**CG10167 ADP-ribose glycohydrolase OARD1 in Drosophila melanogaster**

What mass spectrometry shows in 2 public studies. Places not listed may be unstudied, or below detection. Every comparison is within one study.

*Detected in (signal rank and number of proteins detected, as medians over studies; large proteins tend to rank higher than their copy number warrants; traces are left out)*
head; rank 2300 of 3800 (1 study)

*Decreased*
indirect flight muscles of adult Drosophila melanogaster | salm knockdown vs wild type | 10× (n=2)

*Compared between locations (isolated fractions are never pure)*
Drosophila melanogaster | jump muscle vs flight muscle | 7.1× lower (n=2)